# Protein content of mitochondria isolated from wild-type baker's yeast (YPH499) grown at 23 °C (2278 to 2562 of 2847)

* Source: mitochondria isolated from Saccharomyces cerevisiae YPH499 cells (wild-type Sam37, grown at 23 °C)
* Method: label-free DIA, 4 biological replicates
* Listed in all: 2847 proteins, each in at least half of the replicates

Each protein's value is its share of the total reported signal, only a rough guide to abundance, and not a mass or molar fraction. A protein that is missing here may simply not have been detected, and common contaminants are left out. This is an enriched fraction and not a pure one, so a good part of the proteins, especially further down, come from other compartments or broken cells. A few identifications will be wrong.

2278. HEM3 Porphobilinogen deaminase  9 ppm
2279. ATG33 Autophagy-related protein 33  9 ppm, known location: mitochondrion
2280. HRT1 RING-box protein HRT1  9 ppm, known location: cytoplasm and nucleus
2281. VPS17 Vacuolar protein sorting-associated protein 17  9 ppm, known location: endomembrane system
2282. GYP5 GTPase-activating protein GYP5  9 ppm, known location: cytoplasm and bud
2283. PNG1 Peptide-N(4)-(N-acetyl-beta-glucosaminyl)asparagine amidase  9 ppm, known location: cytoplasm and nucleus
2284. BIT61 Target of rapamycin complex 2 subunit BIT61  9 ppm, known location: cell membrane and vacuole
2285. UGA1 4-aminobutyrate aminotransferase  9 ppm, known location: cytoplasm
2286. TOA2 Transcription initiation factor IIA subunit 2  8.9 ppm, known location: cytoplasm and nucleus
2287. UTP15 U3 small nucleolar RNA-associated protein 15  8.9 ppm, known location: nucleus and nucleolus
2288. IES4 Ino eighty subunit 4  8.9 ppm, known location: nucleus
2289. OPY1 Pleckstrin homology domain protein OPY1  8.9 ppm, known location: cell membrane and cytoplasm
2290. SPT16 FACT complex subunit SPT16  8.9 ppm, known location: nucleus and chromosome
2291. YNL320W Uncharacterized membrane protein YNL320W  8.9 ppm, known location: mitochondrion
2292. SHR5 Ras modification protein ERF4  8.9 ppm, known location: endoplasmic reticulum
2293. AZF1 Transcription factor AZF1  8.9 ppm, known location: nucleus and cytoplasm
2294. HAA1 Transcriptional activator HAA1  8.9 ppm, known location: nucleus
2295. MPC3 Mitochondrial pyruvate carrier 3  8.9 ppm, known location: mitochondrion
2296. RFM1 Repression factor of MSEs protein 1  8.9 ppm, known location: nucleus
2297. SIZ1 E3 SUMO-protein ligase SIZ1  8.9 ppm, known location: cytoplasm and nucleus
2298. GIM3 Prefoldin subunit 4  8.8 ppm
2299. SVF1 Ceramide-binding protein SVF1  8.8 ppm, known location: Golgi and endoplasmic reticulum
2300. ARE1 Sterol O-acyltransferase 1  8.8 ppm, known location: endoplasmic reticulum
2301. PRS2 Ribose-phosphate pyrophosphokinase 2  8.8 ppm, known location: cytoplasm
2302. KRE33 RNA cytidine acetyltransferase  8.8 ppm, known location: nucleus and nucleolus
2303. TIF11 Eukaryotic translation initiation factor 1A  8.8 ppm
2304. AIM44 Altered inheritance of mitochondria protein 44  8.8 ppm, found in 3 of 4, known location: bud neck
2305. RSC9 Chromatin structure-remodeling complex subunit RSC9  8.8 ppm, known location: nucleus
2306. AGE1 ADP-ribosylation factor GTPase-activating protein effector protein 1  8.7 ppm, known location: cytoplasm
2307. TAO3 Cell morphogenesis protein PAG1  8.7 ppm
2308. SNF4 5'-AMP-activated protein kinase subunit gamma  8.7 ppm, known location: nucleus and cytoplasm
2309. YGL242C Ankyrin repeat-containing protein YGL242C  8.7 ppm
2310. PRE2 Proteasome subunit beta type-5  8.7 ppm, known location: cytoplasm and nucleus
2311. TIF34 Eukaryotic translation initiation factor 3 subunit I  8.7 ppm, known location: cytoplasm
2312. PTC4 Protein phosphatase 2C homolog 4  8.7 ppm
2313. TPO4 Polyamine transporter 4  8.7 ppm, found in 3 of 4, known location: cell membrane
2314. TFC3 Transcription factor tau 138 kDa subunit  8.6 ppm, known location: nucleus and mitochondrion
2315. SPT14 Phosphatidylinositol N-acetylglucosaminyltransferase GPI3 subunit  8.6 ppm, known location: endoplasmic reticulum
2316. LPL1 Lipid droplet phospholipase 1  8.6 ppm, known location: lipid droplet and membrane
2317. RET2 Coatomer subunit delta  8.6 ppm, found in 3 of 4, known location: cytoplasm and Golgi
2318. TMA20 Translation machinery-associated protein 20  8.6 ppm, found in 2 of 4, known location: cytoplasm
2319. BUR6 Negative cofactor 2 complex subunit alpha  8.6 ppm, known location: nucleus
2320. OCA1 Putative tyrosine-protein phosphatase OCA1  8.6 ppm, known location: cytoplasm
2321. RCK2 Serine/threonine-protein kinase RCK2  8.5 ppm, known location: cytoplasm
2322. VPS33 Vacuolar protein sorting-associated protein 33  8.5 ppm, known location: vacuole
2323. RPO31 DNA-directed RNA polymerase III subunit RPC1  8.5 ppm, known location: nucleus
2324. SEC8 Exocyst complex component SEC8  8.5 ppm, known location: cytoplasm and cell membrane
2325. ATG26 Sterol 3-beta-glucosyltransferase  8.5 ppm, known location: cytoplasm and membrane
2326. RPN12 26S proteasome regulatory subunit RPN12  8.5 ppm
2327. TMA46 Translation machinery-associated protein 46  8.5 ppm, known location: cytoplasm
2328. YOR296W Uncharacterized protein YOR296W  8.5 ppm, known location: cytoplasm
2329. ATG20 Autophagy-related protein 20  8.5 ppm, known location: endosome membrane and preautophagosomal structure membrane
2330. IGO2 mRNA stability protein IGO2  8.5 ppm, found in 3 of 4, known location: cytoplasm and nucleus
2331. TCP1 T-complex protein 1 subunit alpha  8.4 ppm, known location: cytoplasm
2332. VPS16 Vacuolar protein sorting-associated protein 16  8.4 ppm, known location: cytoplasm and vacuole
2333. IES2 Ino eighty subunit 2  8.4 ppm, known location: nucleus
2334. POB3 FACT complex subunit POB3  8.4 ppm, known location: nucleus and chromosome
2335. YSC84 Protein YSC84  8.4 ppm, known location: cytoplasm and cytoskeleton
2336. BPL1 Biotin--protein ligase  8.4 ppm, known location: cytoplasm
2337. HSP150 Cell wall mannoprotein HSP150  8.4 ppm, known location: secreted and cell wall
2338. BRE4 Protein BRE4  8.4 ppm, found in 3 of 4, known location: membrane
2339. HOG1 Mitogen-activated protein kinase HOG1  8.4 ppm, known location: cytoplasm and nucleus
2340. SPO71 Prospore membrane adapter protein SPO71  8.4 ppm, known location: prospore membrane
2341. SCD6 Protein SCD6  8.3 ppm, known location: cytoplasm and p-body
2342. CAP2 F-actin-capping protein subunit beta  8.3 ppm, known location: cytoplasm and cytoskeleton
2343. SYG1 Protein SYG1  8.3 ppm, known location: cell membrane
2344. FPK1 Flippase kinase 1  8.3 ppm, found in 3 of 4, known location: cytoplasm and cell membrane
2345. NOP7 Pescadillo homolog  8.3 ppm, known location: nucleus and nucleolus
2346. DPP1 Diacylglycerol pyrophosphate phosphatase 1  8.3 ppm, known location: vacuole
2347. YCL012C UPF0357 protein YCL012C  8.3 ppm
2348. SRP68 Signal recognition particle subunit SRP68  8.3 ppm, known location: cytoplasm and nucleus
2349. ACF4 Assembly-complementing factor 4  8.3 ppm
2350. PUF2 mRNA-binding protein PUF2  8.2 ppm, known location: cytoplasm
2351. GPI11 Glycosylphosphatidylinositol anchor biosynthesis protein 11  8.2 ppm, known location: endoplasmic reticulum
2352. RNQ1 [PIN+] prion protein RNQ1  8.2 ppm, known location: cytoplasm and nucleus
2353. VPS60 Vacuolar protein-sorting-associated protein 60  8.2 ppm, known location: endosome membrane and vacuole
2354. YDL157C Uncharacterized protein YDL157C, mitochondrial  8.2 ppm, found in 2 of 4, known location: mitochondrion
2355. NEO1 Phospholipid-transporting ATPase NEO1  8.1 ppm, known location: endosome membrane and Golgi
2356. YPT35 Endosomal/vacuolar adapter protein YPT35  8.1 ppm, found in 3 of 4, known location: endosome membrane and vacuole
2357. YPR003C Putative sulfate transporter YPR003C  8.1 ppm, known location: endoplasmic reticulum
2358. SEF1 Putative transcription factor SEF1  8.1 ppm, found in 3 of 4, known location: nucleus
2359. SFB3 SED5-binding protein 3  8.1 ppm, found in 3 of 4, known location: cytoplasm and Golgi
2360. VPS64 Vacuolar protein sorting-associated protein 64  8.1 ppm, known location: endoplasmic reticulum
2361. RFC2 Replication factor C subunit 2  8.1 ppm, known location: nucleus
2362. RPB8 DNA-directed RNA polymerases I, II, and III subunit RPABC3  8 ppm, found in 3 of 4, known location: nucleus
2363. GPB1 Guanine nucleotide-binding protein subunit beta 1  8 ppm, known location: cytoplasm
2364. ADR1 Regulatory protein ADR1  8 ppm, known location: nucleus
2365. RPN13 26S proteasome regulatory subunit RPN13  8 ppm, known location: cytoplasm and nucleus
2366. RAD23 UV excision repair protein RAD23  7.9 ppm, found in 3 of 4, known location: nucleus and cytoplasm
2367. RIM101 pH-response transcription factor pacC/RIM101  7.9 ppm, known location: cytoplasm and nucleus
2368. DST1 Transcription elongation factor S-II  7.9 ppm, known location: nucleus
2369. MVP1 Sorting nexin MVP1  7.9 ppm, known location: cytoplasm and endosome membrane
2370. DRS2 Phospholipid-transporting ATPase DRS2  7.9 ppm, known location: Golgi and endosome membrane
2371. TIF4631 Eukaryotic initiation factor 4F subunit p150  7.9 ppm, known location: cytoplasm and p-body
2372. SEI1 Seipin  7.8 ppm, known location: endoplasmic reticulum
2373. CPA2 Carbamoyl phosphate synthase arginine-specific large chain  7.8 ppm, known location: cytoplasm
2374. BNA1 3-hydroxyanthranilate 3,4-dioxygenase  7.8 ppm, found in 2 of 4, known location: cytoplasm and nucleus
2375. PRS3 Ribose-phosphate pyrophosphokinase 3  7.8 ppm, known location: cytoplasm
2376. NOP15 Ribosome biogenesis protein 15  7.8 ppm, known location: cytoplasm and nucleus
2377. HSE1 Class E vacuolar protein-sorting machinery protein HSE1  7.8 ppm, found in 3 of 4, known location: endosome membrane
2378. YTA6 Probable 26S proteasome subunit YTA6  7.7 ppm
2379. TUB3 Tubulin alpha-3 chain  7.7 ppm, known location: cytoplasm and cytoskeleton
2380. VPS15 Serine/threonine-protein kinase VPS15  7.7 ppm, known location: Golgi and endosome membrane
2381. DCR2 Phosphatase DCR2  7.7 ppm, known location: cytoplasm
2382. BEM1 Bud emergence protein 1  7.6 ppm, known location: cytoplasm and cytoskeleton
2383. SPT7 SAGA complex subunit SPT7  7.6 ppm, known location: nucleus
2384. AVO1 Target of rapamycin complex 2 subunit AVO1  7.5 ppm, known location: cell membrane and vacuole
2385. UME1 Transcriptional regulatory protein UME1  7.5 ppm, known location: cytoplasm and nucleus
2386. RRP15 Ribosomal RNA-processing protein 15  7.5 ppm, known location: nucleus and nucleolus
2387. EAF3 Chromatin modification-related protein EAF3  7.5 ppm, known location: nucleus
2388. IGD1 Inhibitor of glycogen debranching 1  7.4 ppm, known location: cytoplasm
2389. RPL22A Large ribosomal subunit protein eL22A  7.4 ppm, found in 3 of 4, known location: cytoplasm
2390. POM33 Pore membrane protein of 33 kDa  7.4 ppm, known location: endoplasmic reticulum and nucleus
2391. SKT5 Chitin synthase regulator SKT5  7.4 ppm, known location: cell membrane
2392. AIM21 Altered inheritance of mitochondria protein 21  7.4 ppm, known location: cytoplasm and cytoskeleton
2393. SAP1 Protein SAP1  7.4 ppm
2394. RPB4 DNA-directed RNA polymerase II subunit RPB4  7.4 ppm, known location: nucleus and cytoplasm
2395. CPR8 Peptidyl-prolyl cis-trans isomerase CYP8  7.3 ppm
2396. NBP1 NAP1-binding protein  7.3 ppm
2397. NOT3 General negative regulator of transcription subunit 3  7.3 ppm, found in 3 of 4, known location: cytoplasm and nucleus
2398. RPN5 26S proteasome regulatory subunit RPN5  7.3 ppm, found in 3 of 4
2399. AAD16 Putative aryl-alcohol dehydrogenase AAD16  7.2 ppm, found in 3 of 4
2400. SEC2 Rab guanine nucleotide exchange factor SEC2  7.2 ppm, found in 3 of 4, known location: bud neck and bud tip
2401. FAB1 1-phosphatidylinositol 3-phosphate 5-kinase FAB1  7.2 ppm, known location: vacuole and endosome membrane
2402. AGP2 General amino acid permease AGP2  7.2 ppm, known location: membrane
2403. VPS27 Vacuolar protein sorting-associated protein 27  7.2 ppm, known location: endosome membrane
2404. PRE9 Proteasome subunit alpha type-3  7.2 ppm, known location: cytoplasm and nucleus
2405. PTC3 Protein phosphatase 2C homolog 3  7.2 ppm, known location: cytoplasm and nucleus
2406. RSC1 Chromatin structure-remodeling complex subunit RSC1  7.2 ppm, known location: nucleus
2407. AHA1 Hsp90 co-chaperone AHA1  7.2 ppm, known location: cytoplasm
2408. SUS1 SAGA complex subunit SUS1  7.2 ppm, known location: nucleus and nucleoplasm
2409. TUB1 Tubulin alpha-1 chain  7.1 ppm, known location: cytoplasm and cytoskeleton
2410. SSA3 Heat shock protein SSA3  7.1 ppm, found in 3 of 4, known location: cytoplasm
2411. ARP5 Actin-related protein 5  7.1 ppm, known location: nucleus
2412. SNF2 Transcription regulatory protein SNF2  7.1 ppm, found in 3 of 4, known location: nucleus
2413. MTR2 mRNA transport regulator MTR2  7.1 ppm, known location: nucleus
2414. KTR6 Mannosyltransferase KTR6  7 ppm, known location: membrane
2415. MAK5 ATP-dependent RNA helicase MAK5  7 ppm, known location: nucleus and nucleolus
2416. RTG2 Retrograde regulation protein 2  7 ppm
2417. GTS1 Protein GTS1  7 ppm, known location: nucleus
2418. SEC65 Signal recognition particle subunit SEC65  7 ppm, known location: cytoplasm
2419. VHS3 Phosphopantothenoylcysteine decarboxylase subunit VHS3  7 ppm
2420. ARC19 Actin-related protein 2/3 complex subunit 4  7 ppm, known location: cytoplasm and cytoskeleton
2421. RPA12 DNA-directed RNA polymerase I subunit RPA12  7 ppm, known location: nucleus and nucleolus
2422. BOI2 BEM1-interacting protein 2  7 ppm, known location: bud and bud neck
2423. GPN3 GPN-loop GTPase 3  7 ppm
2424. HAL5 Serine/threonine-protein kinase HAL5  7 ppm
2425. CDC50 Phospholipid-transporting ATPase accessory subunit CDC50  7 ppm, known location: Golgi and late endosome membrane
2426. PRO2 Gamma-glutamyl phosphate reductase  6.9 ppm
2427. RPL15B Large ribosomal subunit protein eL15B  6.9 ppm, found in 3 of 4, known location: cytoplasm
2428. RFC4 Replication factor C subunit 4  6.9 ppm, known location: nucleus
2429. SAM1 S-adenosylmethionine synthase 1  6.9 ppm
2430. LTP1 Low molecular weight phosphotyrosine protein phosphatase  6.9 ppm, found in 3 of 4, known location: cytoplasm
2431. ALT2 Inactive alanine aminotransferase  6.9 ppm, found in 2 of 4, known location: cytoplasm and nucleus
2432. MBR1 Mitochondrial biogenesis regulation protein 1  6.9 ppm, known location: mitochondrion
2433. SHR3 Secretory component protein SHR3  6.8 ppm, known location: endoplasmic reticulum
2434. PBS2 MAP kinase kinase PBS2  6.8 ppm, known location: cytoplasm
2435. MSB3 GTPase-activating protein GYP3  6.8 ppm, known location: cytoplasm and bud
2436. SFK1 Protein SFK1  6.8 ppm, known location: cell membrane
2437. DGR2 2-deoxy-glucose resistant protein 2  6.8 ppm
2438. SIT4 Serine/threonine-protein phosphatase PP1-1  6.8 ppm, found in 2 of 4, known location: cytoplasm
2439. DDI1 DNA damage-inducible protein 1  6.8 ppm, known location: cytoplasm and cell membrane
2440. SPO7 Sporulation-specific protein SPO7  6.7 ppm, known location: endoplasmic reticulum and nucleus
2441. VAC14 Vacuole morphology and inheritance protein 14  6.7 ppm, known location: vacuole
2442. FUS3 Mitogen-activated protein kinase FUS3  6.7 ppm, known location: nucleus and cytoplasm
2443. YIP4 Protein YIP4  6.7 ppm, known location: Golgi
2444. YPL113C Putative 2-hydroxyacid dehydrogenase YPL113C  6.7 ppm, found in 3 of 4
2445. ARP4 Actin-related protein 4  6.7 ppm, known location: nucleus
2446. DBF2/DBF20 Cell cycle protein kinase DBF2  6.7 ppm, found in 3 of 4, known location: cytoplasm and cytoskeleton
2447. TPS3 Trehalose synthase complex regulatory subunit TPS3  6.6 ppm, known location: cytoplasm
2448. EMP65 Endoplasmic reticulum membrane protein 65  6.6 ppm, known location: endoplasmic reticulum and mitochondrion
2449. SWI3 SWI/SNF complex subunit SWI3  6.6 ppm, found in 3 of 4, known location: nucleus
2450. UBP13 Ubiquitin carboxyl-terminal hydrolase 13  6.6 ppm
2451. UTP9 U3 small nucleolar RNA-associated protein 9  6.6 ppm, known location: nucleus and nucleolus
2452. RFC3 Replication factor C subunit 3  6.6 ppm, found in 3 of 4, known location: nucleus
2453. SSH4 Protein SSH4  6.6 ppm, known location: vacuole and endosome membrane
2454. CDC24 Cell division control protein 24  6.6 ppm, found in 3 of 4
2455. YNL195C Uncharacterized protein YNL195C  6.6 ppm, found in 2 of 4, known location: mitochondrion
2456. CHS2 Chitin synthase 2  6.6 ppm, known location: membrane
2457. DPH5 Diphthine methyl ester synthase  6.6 ppm, known location: cytoplasm
2458. TPO2 Polyamine transporter 2  6.5 ppm, known location: cell membrane
2459. GRX6 Monothiol glutaredoxin-6  6.5 ppm, known location: vacuole
2460. SGF29 SAGA complex subunit SGF29  6.5 ppm, known location: nucleus
2461. IMP2' Sugar utilization regulatory protein IMP2  6.5 ppm
2462. YGR250C Uncharacterized RNA-binding protein YGR250C  6.5 ppm
2463. HPT1 Hypoxanthine-guanine phosphoribosyltransferase  6.5 ppm, known location: cytoplasm and nucleus
2464. DIP5 Dicarboxylic amino acid permease  6.4 ppm, known location: membrane
2465. FRE1 Ferric/cupric reductase transmembrane component 1  6.4 ppm, known location: cell membrane
2466. ARO3 Phospho-2-dehydro-3-deoxyheptonate aldolase, phenylalanine-inhibited  6.4 ppm, found in 3 of 4
2467. KAR1 Cell division control protein KAR1  6.4 ppm, known location: cytoplasm and cytoskeleton
2468. TFC8 Transcription factor tau 60 kDa subunit  6.4 ppm, known location: nucleus
2469. PPH22 Serine/threonine-protein phosphatase PP2A-2 catalytic subunit  6.4 ppm, found in 3 of 4
2470. YIP1 Protein transport protein YIP1  6.4 ppm, known location: endoplasmic reticulum and Golgi
2471. NDD1 Nuclear division defective protein 1  6.4 ppm, known location: cytoplasm and nucleus
2472. ASF1 Histone chaperone ASF1  6.3 ppm, known location: nucleus
2473. MOB2 CBK1 kinase activator protein MOB2  6.3 ppm, known location: nucleus and cytoplasm
2474. CKB2 Casein kinase II subunit beta'  6.3 ppm, found in 3 of 4
2475. GET1 Golgi to ER traffic protein 1  6.3 ppm, known location: endoplasmic reticulum and Golgi
2476. SMY2 Protein SMY2  6.3 ppm, found in 3 of 4, known location: cytoplasm
2477. APL3 AP-2 complex subunit alpha  6.3 ppm, found in 3 of 4, known location: cell membrane and membrane
2478. TPT1 tRNA 2'-phosphotransferase  6.3 ppm, found in 3 of 4
2479. RPL37B Large ribosomal subunit protein eL37B  6.3 ppm, known location: cytoplasm
2480. RRP3 ATP-dependent rRNA helicase RRP3  6.3 ppm, known location: nucleus
2481. AGP1 General amino acid permease AGP1  6.3 ppm, found in 2 of 4, known location: cell membrane
2482. ADE17 Bifunctional purine biosynthesis protein ADE17  6.2 ppm, found in 3 of 4, known location: cytoplasm and cytosol
2483. MKC7 Aspartic proteinase MKC7  6.2 ppm, found in 2 of 4, known location: cell membrane
2484. FMP45 SUR7 family protein FMP45  6.2 ppm, known location: cell membrane
2485. ASI2 Protein ASI2  6.2 ppm, known location: nucleus
2486. YGR126W Uncharacterized protein YGR126W  6.2 ppm
2487. GLN3 Nitrogen regulatory protein GLN3  6.2 ppm, known location: nucleus
2488. IMP4 U3 small nucleolar ribonucleoprotein protein IMP4  6.2 ppm, known location: nucleus and nucleolus
2489. DMA2 E3 ubiquitin-protein ligase DMA2  6.2 ppm, known location: cytoplasm
2490. RBG1 Ribosome-interacting GTPase 1  6.2 ppm, known location: cytoplasm
2491. VPS72 Vacuolar protein sorting-associated protein 72  6.2 ppm, found in 2 of 4, known location: nucleus
2492. CYR1 Adenylate cyclase  6.2 ppm
2493. RLM1 Transcription factor RLM1  6.1 ppm, found in 3 of 4, known location: nucleus
2494. ELF1 Transcription elongation factor 1  6.1 ppm, known location: nucleus
2495. VRP1 Verprolin  6.1 ppm, found in 3 of 4, known location: cytoplasm and cytoskeleton
2496. SIM1 Probable secreted beta-glucosidase SIM1  6.1 ppm, found in 2 of 4, known location: secreted and cell wall
2497. GPI14 GPI mannosyltransferase 1  6.1 ppm, known location: endoplasmic reticulum
2498. TMN2 Transmembrane 9 superfamily member 2  6.1 ppm, known location: vacuole
2499. EDC3 Enhancer of mRNA-decapping protein 3  6.1 ppm, known location: cytoplasm and p-body
2500. UTP5 U3 small nucleolar RNA-associated protein 5  6.1 ppm, known location: nucleus and nucleolus
2501. TMA108 Protein TMA108  6.1 ppm, known location: cytoplasm
2502. PDR10 ATP-dependent permease PDR10  6.1 ppm, known location: membrane
2503. PXR1 Protein PXR1  6 ppm, known location: nucleus and nucleolus
2504. SWR1 Helicase SWR1  6 ppm, known location: nucleus
2505. FLX1 Mitochondrial FAD carrier protein FLX1  6 ppm, found in 3 of 4, known location: mitochondrion
2506. SNF5 SWI/SNF chromatin-remodeling complex subunit SNF5  6 ppm, known location: nucleus
2507. YDL177C IMPACT family member YDL177C  6 ppm
2508. HCR1 Eukaryotic translation initiation factor 3 subunit J  5.9 ppm, known location: cytoplasm
2509. BUL1 Ubiquitin ligase-binding protein BUL1  5.9 ppm, known location: cytoplasm
2510. IRC20 Uncharacterized ATP-dependent helicase IRC20  5.9 ppm, known location: nucleus
2511. VPS45 Vacuolar protein sorting-associated protein 45  5.9 ppm, known location: cytoplasm and vacuole
2512. PEP12 Syntaxin PEP12  5.9 ppm, known location: membrane
2513. BUD6 Bud site selection protein 6  5.9 ppm
2514. SER1 Phosphoserine aminotransferase  5.9 ppm
2515. PEA2 Protein PEA2  5.8 ppm
2516. GPG1 Heterotrimeric G protein gamma subunit GPG1  5.8 ppm, known location: cytoplasm
2517. SPT3 SAGA complex subunit SPT3  5.8 ppm, found in 3 of 4, known location: nucleus and cytoplasm
2518. SIP5 Protein SIP5  5.8 ppm, found in 3 of 4, known location: cytoplasm
2519. MAP1 Methionine aminopeptidase 1  5.8 ppm, known location: cytoplasm
2520. ARL1 ADP-ribosylation factor-like protein 1  5.8 ppm, found in 3 of 4, known location: Golgi
2521. UTP22 U3 small nucleolar RNA-associated protein 22  5.8 ppm, known location: nucleus and nucleolus
2522. TAF8 Transcription initiation factor TFIID subunit 8  5.8 ppm, known location: nucleus
2523. ERG12 Mevalonate kinase  5.7 ppm, known location: cytoplasm and cytosol
2524. CAF120 CCR4-NOT transcriptional complex subunit CAF120  5.7 ppm, known location: cytoplasm and nucleus
2525. UTP4 U3 small nucleolar RNA-associated protein 4  5.7 ppm, known location: nucleus and nucleolus
2526. UBA4 Adenylyltransferase and sulfurtransferase UBA4  5.7 ppm, known location: cytoplasm and cytosol
2527. HSP31 Glutathione-independent glyoxalase HSP31  5.7 ppm, known location: cytoplasm and p-body
2528. APT1 Adenine phosphoribosyltransferase 1  5.7 ppm, known location: cytoplasm and nucleus
2529. SSD1 Protein SSD1  5.7 ppm
2530. SNT1 Probable DNA-binding protein SNT1  5.7 ppm, known location: nucleus
2531. EBP2 rRNA-processing protein EBP2  5.7 ppm, known location: nucleus and nucleolus
2532. YPL247C WD repeat-containing protein YPL247C  5.6 ppm, known location: cytoplasm and nucleus
2533. GCN5 Histone acetyltransferase GCN5  5.6 ppm, found in 3 of 4, known location: nucleus and cytoplasm
2534. YDR387C Probable metabolite transport protein YDR387C  5.6 ppm, known location: membrane
2535. ATG27 Autophagy-related protein 27  5.6 ppm, found in 3 of 4, known location: cytoplasmic vesicle membrane and Golgi
2536. UBP3 Ubiquitin carboxyl-terminal hydrolase 3  5.6 ppm
2537. SSF1 Ribosome biogenesis protein SSF1  5.6 ppm, found in 3 of 4, known location: nucleus and nucleolus
2538. TFC6 Transcription factor tau 91 kDa subunit  5.6 ppm, found in 3 of 4, known location: nucleus
2539. PGA1 GPI mannosyltransferase 2 subunit PGA1  5.5 ppm, found in 3 of 4, known location: endoplasmic reticulum
2540. DYS1 Deoxyhypusine synthase  5.5 ppm
2541. SEC10 Exocyst complex component SEC10  5.5 ppm
2542. NAN1 NET1-associated nuclear protein 1  5.5 ppm, known location: nucleus and nucleolus
2543. MCM1 Pheromone receptor transcription factor  5.5 ppm, found in 3 of 4, known location: nucleus
2544. TMA22 Translation machinery-associated protein 22  5.5 ppm, known location: cytoplasm
2545. UTP13 U3 small nucleolar RNA-associated protein 13  5.5 ppm, known location: nucleus and nucleolus
2546. TRE1 Uncharacterized protein TRE1  5.5 ppm, known location: cell membrane
2547. YBL036C Pyridoxal phosphate homeostasis protein  5.4 ppm, known location: cytoplasm and nucleus
2548. DOG2 2-deoxyglucose-6-phosphate phosphatase 2  5.4 ppm
2549. RBG2 Ribosome-interacting GTPase 2  5.4 ppm, known location: cytoplasm
2550. TFC4 Transcription factor tau 131 kDa subunit  5.4 ppm, found in 3 of 4, known location: nucleus
2551. SPN1 Transcription factor SPN1  5.4 ppm, known location: nucleus
2552. EMA19 Efficient mitochondria targeting-associated protein 19  5.4 ppm, found in 3 of 4, known location: endoplasmic reticulum
2553. BST1 GPI inositol-deacylase  5.3 ppm, found in 3 of 4, known location: endoplasmic reticulum
2554. NUP1 Nucleoporin NUP1  5.3 ppm, known location: nucleus and nuclear pore complex
2555. SWC4 SWR1-complex protein 4  5.3 ppm, found in 3 of 4, known location: nucleus
2556. NPT1 Nicotinate phosphoribosyltransferase  5.3 ppm, known location: cytoplasm and nucleus
2557. SEC5 Exocyst complex component SEC5  5.3 ppm, found in 3 of 4
2558. MRS2 Magnesium transporter MRS2, mitochondrial  5.3 ppm, known location: mitochondrion
2559. OYE3 NADPH dehydrogenase 3  5.3 ppm
2560. RFA3 Replication factor A protein 3  5.2 ppm, known location: nucleus
2561. HIS4 Histidine biosynthesis trifunctional protein  5.2 ppm
2562. YDR239C Uncharacterized protein YDR239C  5.2 ppm, known location: cytoplasm